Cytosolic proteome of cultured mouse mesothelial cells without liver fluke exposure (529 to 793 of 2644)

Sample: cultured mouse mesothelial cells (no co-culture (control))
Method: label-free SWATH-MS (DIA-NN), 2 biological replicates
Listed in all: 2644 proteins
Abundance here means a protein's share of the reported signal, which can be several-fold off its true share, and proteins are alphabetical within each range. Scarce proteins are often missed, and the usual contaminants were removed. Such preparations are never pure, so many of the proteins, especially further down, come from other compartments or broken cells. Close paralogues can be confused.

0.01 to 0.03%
symbol	accession	name	annotated_in
Abcf2	Q99LE6	ATP-binding cassette sub-family F member 2	
Abracl	Q4KML4	Costars family protein ABRACL	
Acaa1a	Q921H8	3-ketoacyl-CoA thiolase A, peroxisomal	peroxisome
Acat2	Q8CAY6	Acetyl-CoA acetyltransferase, cytosolic	cytoplasm and cytosol
Acot7	Q91V12	Cytosolic acyl coenzyme A thioester hydrolase	cytoplasm and cytosol
Actn4	P57780	Alpha-actinin-4	nucleus and cytoplasm
Actr1a	P61164	Alpha-centractin	cytoplasm and cytoskeleton
Adprh	P54923	ADP-ribosylhydrolase ARH1	
Adss2	P46664	Adenylosuccinate synthetase isozyme 2	cytoplasm and mitochondrion
Ahcyl2/Ahcyl1	Q68FL4	Putative adenosylhomocysteinase 3	cytoplasm and microsome
Aimp1	P31230	Aminoacyl tRNA synthase complex-interacting multifunctional protein 1	nucleus and cytoplasm
Aldh16a1	Q571I9	Aldehyde dehydrogenase family 16 member A1	
Aldh2	P47738	Aldehyde dehydrogenase, mitochondrial	mitochondrion
Anxa6	P14824	Annexin A6	cytoplasm and melanosome
Anxa7	Q07076	Annexin A7	
Ap2s1	P62743	AP-2 complex subunit sigma	cell membrane and membrane
Arf5	P84084	ADP-ribosylation factor 5	Golgi and cytoplasm
Arpc1b	Q9WV32	Actin-related protein 2/3 complex subunit 1B	cytoplasm and cytoskeleton
Arpp19	P56212	cAMP-regulated phosphoprotein 19	cytoplasm
Aspscr1	Q8VBT9	Tether containing UBX domain for GLUT4	endomembrane system and endoplasmic reticulum
Atp6v1a	P50516	V-type proton ATPase catalytic subunit A	cytoplasm and cytosol
Atp6v1b2	P62814	V-type proton ATPase subunit B, brain isoform	apical cell membrane and melanosome
Atp6v1e1	P50518	V-type proton ATPase subunit E 1	apical cell membrane and cytoplasmic vesicle
Atxn10	P28658	Ataxin-10	cytoplasm and perinuclear region
Atxn2l	Q7TQH0	Ataxin-2-like protein	membrane and cytoplasm
AW551984	Q8BGF0	von Willebrand factor A domain-containing protein 5A	
Bag6	Q9Z1R2	Large proline-rich protein BAG6	cytoplasm and cytosol
Banf1	O54962	Barrier-to-autointegration factor	nucleus and chromosome
Caprin1	Q60865	Caprin-1	cytoplasm and cytoplasmic ribonucleoprotein granule
Carm1	Q9WVG6	Histone-arginine methyltransferase CARM1	nucleus and cytoplasm
Cat	P24270	Catalase	peroxisome
Cbx1	P83917	Chromobox protein homolog 1	nucleus
Cbx3	P23198	Chromobox protein homolog 3	nucleus
Cbx5	Q61686	Chromobox protein homolog 5	nucleus and chromosome
Ccdc71	Q8VEG0	Coiled-coil domain-containing protein 71	
Cdc42	P60766	Cell division control protein 42 homolog	cell membrane and midbody
Ces2c	Q91WG0	Acylcarnitine hydrolase	microsome and endoplasmic reticulum
Cfdp1	O88271	Craniofacial development protein 1	chromosome and centromere
Chordc1	Q9D1P4	Cysteine and histidine-rich domain-containing protein 1	
Clta	O08585	Clathrin light chain A	cytoplasmic vesicle membrane and membrane
Cnpy3	Q9DAU1	Protein canopy homolog 3	endoplasmic reticulum
Copa	Q8CIE6	Coatomer subunit alpha	cytoplasm and Golgi
Copb2	O55029	Coatomer subunit beta'	cytoplasm and cytosol
Coro1b	Q9WUM3	Coronin-1B	cytoplasm and cytoskeleton
Cpne3	Q8BT60	Copine-3	nucleus and cytoplasm
Csnk2a1	Q60737	Casein kinase II subunit alpha	nucleus
Csnk2a2	O54833	Casein kinase II subunit alpha'	nucleus and cytoplasm
Ctsb	P10605	Cathepsin B	lysosome and melanosome
Cul5	Q9D5V5	Cullin-5	nucleus
Cyrib	Q921M7	CYFIP-related Rac1 interactor B	membrane and mitochondrion
Dcps	Q9DAR7	m7GpppX diphosphatase	cytoplasm and nucleus
Dctn2	Q99KJ8	Dynactin subunit 2	cytoplasm and cytoskeleton
Ddx6	P54823	Probable ATP-dependent RNA helicase DDX6	cytoplasm and p-body
Dhfr	P00375	Dihydrofolate reductase	mitochondrion and cytoplasm
Dhx15	O35286	ATP-dependent RNA helicase DHX15	nucleus and nucleolus
Dnaja1	P63037	DnaJ homolog subfamily A member 1	membrane and cytoplasm
Dnaja2	Q9QYJ0	DnaJ homolog subfamily A member 2	membrane
Dnajc2	P54103	DnaJ homolog subfamily C member 2	nucleus and cytoplasm
Dnajc8	Q6NZB0	DnaJ homolog subfamily C member 8	nucleus
Dnm1l	Q8K1M6	Dynamin-1-like protein	cytoplasm and cytosol
Dpp3	Q99KK7	Dipeptidyl peptidase 3	cytoplasm and cytosol
Dr1	Q91WV0	Protein Dr1	nucleus
Dsp	E9Q557	Desmoplakin	cell junction and desmosome
Dtymk	P97930	Thymidylate kinase	
Dync1h1	Q9JHU4	Cytoplasmic dynein 1 heavy chain 1	cytoplasm and cytoskeleton
Edf1	Q9JMG1	Endothelial differentiation-related factor 1	cytoplasm and nucleus
Efhd2	Q9D8Y0	EF-hand domain-containing protein D2	membrane raft
Eftud2	O08810	116 kDa U5 small nuclear ribonucleoprotein component	nucleus
Eif1ax	Q8BMJ3	Eukaryotic translation initiation factor 1A, X-chromosomal	cytoplasm
Eif2b5	Q8CHW4	Translation initiation factor eIF2B subunit epsilon	cytoplasm and cytosol
Eif3c	Q8R1B4	Eukaryotic translation initiation factor 3 subunit C	cytoplasm
Eif3f	Q9DCH4	Eukaryotic translation initiation factor 3 subunit F	cytoplasm
Eif3h	Q91WK2	Eukaryotic translation initiation factor 3 subunit H	cytoplasm
Eif3j1/Eif3j2	Q3UGC7	Eukaryotic translation initiation factor 3 subunit J-A	cytoplasm
Eif3k	Q9DBZ5	Eukaryotic translation initiation factor 3 subunit K	nucleus and cytoplasm
Eif3l	Q8QZY1	Eukaryotic translation initiation factor 3 subunit L	cytoplasm
Eif4g2	Q62448	Eukaryotic translation initiation factor 4 gamma 2	
Eif5	P59325	Eukaryotic translation initiation factor 5	cytoplasm
Eif5b	Q05D44	Eukaryotic translation initiation factor 5B	cytoplasm
Elavl1	P70372	ELAV-like protein 1	cytoplasm and nucleus
Eloc	P83940	Elongin-C	nucleus
Etf1	Q8BWY3	Eukaryotic peptide chain release factor subunit 1	cytoplasm
Fbl	P35550	rRNA 2'-O-methyltransferase fibrillarin	nucleus and nucleolus
Fen1	P39749	Flap endonuclease 1	nucleus and nucleolus
Fh	P97807	Fumarate hydratase, mitochondrial	mitochondrion and cytoplasm
Fkbp2	P45878	Peptidyl-prolyl cis-trans isomerase FKBP2	endoplasmic reticulum
Flnb	Q80X90	Filamin-B	cytoplasm and cell cortex
Fxr1	Q61584	RNA-binding protein FXR1	cytoplasm and cytoplasmic ribonucleoprotein granule
G3bp1	P97855	Ras GTPase-activating protein-binding protein 1	cytoplasm and cytosol
Gclm	O09172	Glutamate--cysteine ligase regulatory subunit	
Get3	O54984	ATPase GET3	cytoplasm and endoplasmic reticulum
Gfpt1	P47856	Glutamine--fructose-6-phosphate aminotransferase [isomerizing] 1	
Gps1	Q99LD4	COP9 signalosome complex subunit 1	cytoplasm and nucleus
Gstm3	P19639	Glutathione S-transferase Mu 3	cytoplasm
Gstm4	Q8R5I6	Glutathione S-transferase Mu 4	cytoplasm
Gstm5	P48774	Glutathione S-transferase Mu 5	cytoplasm
Gtf2f2	Q8R0A0	General transcription factor IIF subunit 2	nucleus
Hars1	Q61035	Histidine--tRNA ligase, cytoplasmic	cytoplasm
Hat1	Q8BY71	Histone acetyltransferase type B catalytic subunit	nucleus and mitochondrion
Hcfc1	Q61191	Host cell factor 1	nucleus and cytoplasm
Hexb	P20060	Beta-hexosaminidase subunit beta	lysosome and cytoplasmic vesicle
Hk1	P17710	Hexokinase-1	mitochondrion and cytoplasm
Hmgcs1	Q8JZK9	Hydroxymethylglutaryl-CoA synthase, cytoplasmic	cytoplasm
Hnrnpm	Q9D0E1	Heterogeneous nuclear ribonucleoprotein M	nucleus
Hspbp1	Q99P31	Hsp70-binding protein 1	
Huwe1	Q7TMY8	E3 ubiquitin-protein ligase HUWE1	cytoplasm and nucleus
Hyi	Q8R1F5	Putative hydroxypyruvate isomerase	
Iars2	Q8BIJ6	Isoleucine--tRNA ligase, mitochondrial	mitochondrion
Idi1	P58044	Isopentenyl-diphosphate Delta-isomerase 1	peroxisome
Ints8	Q80V86	Integrator complex subunit 8	nucleus and chromosome
Ipo4	Q8VI75	Importin-4	cytoplasm and nucleus
Ipo9	Q91YE6	Importin-9	cytoplasm and nucleus
Iqgap1	Q9JKF1	Ras GTPase-activating-like protein IQGAP1	cell membrane and nucleus
Iqgap3	F8VQ29	IQ motif containing GTPase activating protein 3	
Isyna1	Q9JHU9	Inositol-3-phosphate synthase 1	cytoplasm
Jup	Q02257	Junction plakoglobin	cell junction and adherens junction
Kif15	Q6P9L6	Kinesin-like protein KIF15	cytoplasm and cytoskeleton
Lamb1	P02469	Laminin subunit beta-1	secreted and extracellular space
Lars1	Q8BMJ2	Leucine--tRNA ligase, cytoplasmic	cytoplasm
Lcp1	Q61233	Plastin-2	cytoplasm and cytoskeleton
Lgals3	P16110	Galectin-3	cytoplasm and nucleus
Lgmn	O89017	Legumain	lysosome
Lsm3	P62311	U6 snRNA-associated Sm-like protein LSm3	nucleus
Lsm4	Q9QXA5	U6 snRNA-associated Sm-like protein LSm4	nucleus
Lsm7	Q9CQQ8	U6 snRNA-associated Sm-like protein LSm7	nucleus
Lsm8	Q6ZWM4	U6 snRNA-associated Sm-like protein LSm8	nucleus
Lta4h	P24527	Leukotriene A-4 hydrolase	cytoplasm
Map2k1	P31938	Dual specificity mitogen-activated protein kinase kinase 1	cytoplasm and cytoskeleton
Mapre1	Q61166	Microtubule-associated protein RP/EB family member 1	cytoplasm and cytoskeleton
Mars1	Q68FL6	Methionine--tRNA ligase, cytoplasmic	cytoplasm and cytosol
Mat2a	Q3THS6	S-adenosylmethionine synthase isoform type-2	
Mcm6	P97311	DNA replication licensing factor MCM6	nucleus and chromosome
Mix23	Q8R3Q6	Protein MIX23	
Mtpn	P62774	Myotrophin	cytoplasm and nucleus
Myh10	Q61879	Myosin-10	cell projection and lamellipodium
Myh14	Q6URW6	Myosin-14	
Myl6	Q60605	Myosin light polypeptide 6	
Naa10	Q9QY36	N-alpha-acetyltransferase 10	cytoplasm and nucleus
Naa12	Q9CQX6	N-terminal amino-acid N(alpha)-acetyltransferase NatA	
Naa50	Q6PGB6	N-alpha-acetyltransferase 50	cytoplasm and nucleus
Nampt	Q99KQ4	Nicotinamide phosphoribosyltransferase	nucleus and cytoplasm
Ndrg1	Q62433	Protein NDRG1	cytoplasm and cytosol
Nenf	Q9CQ45	Neudesin	secreted and extracellular space
Nmt1	O70310	Glycylpeptide N-tetradecanoyltransferase 1	cytoplasm and cytosol
Nrdc	Q8BHG1	Nardilysin	mitochondrion and cell projection
Nsun2	Q1HFZ0	RNA cytosine C(5)-methyltransferase NSUN2	nucleus and nucleolus
Nucks1	Q80XU3	Nuclear ubiquitous casein and cyclin-dependent kinase substrate 1	nucleus and chromosome
Nudt3	Q9JI46	Diphosphoinositol polyphosphate phosphohydrolase 1	cytoplasm and nucleus
Nudt5	Q9JKX6	ADP-sugar pyrophosphatase	nucleus
Nup98	Q6PFD9	Nuclear pore complex protein Nup98-Nup96	nucleus and nuclear pore complex
P4ha1	Q60715	Prolyl 4-hydroxylase subunit alpha-1	endoplasmic reticulum
Pabpc4	Q6PHQ9	Polyadenylate-binding protein	
Pafah1b2	Q61206	Platelet-activating factor acetylhydrolase IB subunit alpha2	cytoplasm
Pak2	Q8CIN4	Serine/threonine-protein kinase PAK 2	cytoplasm and nucleus
Pc	Q05920	Pyruvate carboxylase, mitochondrial	mitochondrion
Pdap1	Q3UHX2	28 kDa heat- and acid-stable phosphoprotein	
Pdcd6ip	Q9WU78	Programmed cell death 6-interacting protein	cytoplasm and cytosol
Pdlim5	Q8CI51	PDZ and LIM domain protein 5	postsynaptic density and presynapse
Pfkl	P12382	ATP-dependent 6-phosphofructokinase, liver type	cytoplasm
Pgp	Q8CHP8	Glycerol-3-phosphate phosphatase	
Phf5a	P83870	PHD finger-like domain-containing protein 5A	nucleus
Pir	Q9D711	Pirin	nucleus and cytoplasm
Pitrm1	Q8K411	Presequence protease, mitochondrial	mitochondrion
Plaa	P27612	Phospholipase A-2-activating protein	nucleus and cytoplasm
Pls3	Q99K51	Plastin-3	cytoplasm
Pofut2	Q8VHI3	GDP-fucose protein O-fucosyltransferase 2	endoplasmic reticulum and Golgi
Ppat	Q8CIH9	Amidophosphoribosyltransferase	
Ppid	Q9CR16	Peptidyl-prolyl cis-trans isomerase D	cytoplasm and nucleus
Ppih	Q9D868	Peptidyl-prolyl cis-trans isomerase H	nucleus and cytoplasm
Ppp1cb	P62141	Serine/threonine-protein phosphatase PP1-beta catalytic subunit	cytoplasm and nucleus
Ppp1r7	Q3UM45	Protein phosphatase 1 regulatory subunit 7	nucleus
Ppp2cb/Ppp2ca	P62715	Serine/threonine-protein phosphatase 2A catalytic subunit beta isoform	cytoplasm and nucleus
Ppp2r5d	Q7TNL5	Serine/threonine-protein phosphatase 2A 56 kDa regulatory subunit	
Ppp2r5e	Q61151	Serine/threonine-protein phosphatase 2A 56 kDa regulatory subunit epsilon isoform	cytoplasm
Prmt3	Q922H1	Protein arginine N-methyltransferase 3	cytoplasm and cytosol
Prpf31	Q8CCF0	U4/U6 small nuclear ribonucleoprotein Prp31	nucleus and cajal body
Prpf8	Q99PV0	Pre-mRNA-processing-splicing factor 8	nucleus
Prps1	Q9D7G0	Ribose-phosphate pyrophosphokinase 1	
Psmc3	O88685	26S proteasome regulatory subunit 6A	cytoplasm and nucleus
Psmc6	P62334	26S proteasome regulatory subunit 10B	cytoplasm and nucleus
Psmd1	Q3TXS7	26S proteasome non-ATPase regulatory subunit 1	
Psmd7	P26516	26S proteasome non-ATPase regulatory subunit 7	
Psmd8	Q9CX56	26S proteasome non-ATPase regulatory subunit 8	
Psmd9	Q9CR00	26S proteasome non-ATPase regulatory subunit 9	
Psph	Q99LS3	Phosphoserine phosphatase	cytoplasm and cytosol
Ptbp2	Q91Z31	Polypyrimidine tract-binding protein 2	nucleus
Pygb	Q8CI94	Glycogen phosphorylase, brain form	
Pym1	Q8CHP5	Partner of Y14 and mago	cytoplasm and nucleus
Qars1	Q8BML9	Glutamine--tRNA ligase	cytoplasm and cytosol
Rab5c	P35278	Ras-related protein Rab-5C	cell membrane and early endosome membrane
Ranbp3	Q9CT10	Ran-binding protein 3	cytoplasm and nucleus
Rap1a/Rap1b	P62835	Ras-related protein Rap-1A	cell membrane and cell junction
Rbm8a	Q9CWZ3	RNA-binding protein 8A	nucleus and cytoplasm
Rbx1	P62878	E3 ubiquitin-protein ligase RBX1	cytoplasm and nucleus
Rheb	Q921J2	GTP-binding protein Rheb	endomembrane system and lysosome
Rpa1	Q8VEE4	Replication protein A 70 kDa DNA-binding subunit	nucleus and pml body
Rpia	P47968	Ribose-5-phosphate isomerase	
Rpl37a	P61514	Large ribosomal subunit protein eL43	cytoplasm
Rps6ka1/Rps6ka3	P18653	Ribosomal protein S6 kinase alpha-1	nucleus and cytoplasm
Rps6ka3	P18654	Ribosomal protein S6 kinase alpha-3	nucleus and cytoplasm
Ruvbl2	Q9WTM5	RuvB-like 2	nucleus and nucleoplasm
S100a10	P08207	Protein S100-A10	
S100a11	P50543	Protein S100-A11	cytoplasm and nucleus
Sae1	Q9R1T2	SUMO-activating enzyme subunit 1	nucleus
Sarnp	Q9D1J3	SAP domain-containing ribonucleoprotein	nucleus
Sars1	P26638	Serine--tRNA ligase, cytoplasmic	cytoplasm and nucleus
Sec31a	Q3UPL0	Protein transport protein Sec31A	cytoplasm and cytoplasmic vesicle
Septin2	P42208	Septin-2	cytoplasm and cytoskeleton
Septin7	O55131	Septin-7	cytoplasm and chromosome
Sf3a3	Q9D554	Splicing factor 3A subunit 3	nucleus
Sf3b2	Q3UJB0	Splicing factor 3B subunit 2	nucleus
Sf3b3	Q921M3	Splicing factor 3B subunit 3	nucleus
Sgta	Q8BJU0	Small glutamine-rich tetratricopeptide repeat-containing protein alpha	cytoplasm and nucleus
Shmt2	Q9CZN7	Serine hydroxymethyltransferase, mitochondrial	mitochondrion and cytoplasm
Skic8	Q9ERF3	Superkiller complex protein 8	nucleus and cytoplasm
Snrnp200	Q6P4T2	U5 small nuclear ribonucleoprotein 200 kDa helicase	nucleus
Snrnp70	Q62376	U1 small nuclear ribonucleoprotein 70 kDa	nucleus and nucleoplasm
Snrpa1	P57784	U2 small nuclear ribonucleoprotein A'	nucleus
Snrpd2	P62317	Small nuclear ribonucleoprotein Sm D2	cytoplasm and cytosol
Snw1	Q9CSN1	SNW domain-containing protein 1	nucleus
Srrm2	Q8BTI8	Serine/arginine repetitive matrix protein 2	nucleus
Srrt	Q99MR6	Serrate RNA effector molecule homolog	nucleus and nucleoplasm
Srsf3	P84104	Serine/arginine-rich splicing factor 3	nucleus and cytoplasm
Srsf5	O35326	Serine/arginine-rich splicing factor 5	nucleus
Srsf7	Q8BL97	Serine/arginine-rich splicing factor 7	nucleus and cytoplasm
Ssr4	Q62186	Translocon-associated protein subunit delta	endoplasmic reticulum
Ssrp1	Q08943	FACT complex subunit SSRP1	nucleus and chromosome
Stat5a/Stat5b	P42230	Signal transducer and activator of transcription 5A	cytoplasm and nucleus
Strap	Q9Z1Z2	Serine-threonine kinase receptor-associated protein	cytoplasm and nucleus
Sugt1	Q9CX34	Protein SGT1 homolog	cytoplasm and nucleus
Supt16h	Q920B9	FACT complex subunit SPT16	nucleus and chromosome
Tbc1d15	Q9CXF4	TBC1 domain family member 15	cytoplasm
Thop1	Q8C1A5	Thimet oligopeptidase	cytoplasm
Timm13	P62075	Mitochondrial import inner membrane translocase subunit Tim13	mitochondrion
Tln1	P26039	Talin-1	cell projection and ruffle membrane
Tpp2	Q64514	Tripeptidyl-peptidase 2	cytoplasm and nucleus
transcript=augustus_masked-scaffold10x_1084_pilon-processed-gene-0.111-mRNA-1	augustus_masked-scaffold10x_1084_pilon-p		
transcript=maker-scaffold10x_534_pilon-snap-gene-0.45-mRNA-1	maker-scaffold10x_534_pilon-snap-gene-0.		
transcript=maker-scaffold10x_563_pilon-augustus-gene-0.177-mRNA-1	maker-scaffold10x_563_pilon-augustus-gen		
transcript=maker-scaffold10x_592_pilon-snap-gene-0.21-mRNA-1	maker-scaffold10x_592_pilon-snap-gene-0.		
Twf1	Q91YR1	Twinfilin-1	cytoplasm and cytoskeleton
Txndc5	Q91W90	Thioredoxin domain-containing protein 5	endoplasmic reticulum
Tyms	P07607	Thymidylate synthase	nucleus and cytoplasm
U2af1	Q9D883	Splicing factor U2AF 35 kDa subunit	nucleus
Ube2k	P61087	Ubiquitin-conjugating enzyme E2 K	cytoplasm
Ube2l3	P68037	Ubiquitin-conjugating enzyme E2 L3	nucleus and cytoplasm
Ubl5	Q9EPV8	Ubiquitin-like protein 5	cytoplasm and nucleus
Umps	P13439	Uridine 5'-monophosphate synthase	
Unc45a	Q99KD5	Protein unc-45 homolog A	cytoplasm and perinuclear region
Upf1	Q9EPU0	Regulator of nonsense transcripts 1	cytoplasm and p-body
Uqcrfs1	Q9CR68	Cytochrome b-c1 complex subunit Rieske, mitochondrial	mitochondrion
Vbp1	P61759	Prefoldin subunit 3	cytoplasm and nucleus
Vps26a	P40336	Vacuolar protein sorting-associated protein 26A	cytoplasm and endosome membrane
Vps29	Q9QZ88	Vacuolar protein sorting-associated protein 29	cytoplasm and membrane
Vps35	Q9EQH3	Vacuolar protein sorting-associated protein 35	cytoplasm and membrane
Vta1	Q9CR26	Vacuolar protein sorting-associated protein VTA1 homolog	cytoplasm and endosome membrane
Wars1	P32921	Tryptophan--tRNA ligase, cytoplasmic	cytoplasm
Wbp2	P97765	WW domain-binding protein 2	cytoplasm and nucleus
Xpnpep1	Q6P1B1	Xaa-Pro aminopeptidase 1	cytoplasm and cytosol
Xpo5	Q924C1	Exportin-5	nucleus and cytoplasm
Xpot	Q9CRT8	Exportin-T	nucleus and cytoplasm
Yars1	Q91WQ3	Tyrosine--tRNA ligase, cytoplasmic	cytoplasm and nucleus
Ybx3	Q9JKB3	Y-box-binding protein 3	cytoplasm and nucleus
Zmpste24	Q80W54	CAAX prenyl protease 1 homolog	endoplasmic reticulum and nucleus
Znrd2	P56873	Protein ZNRD2	cytoplasm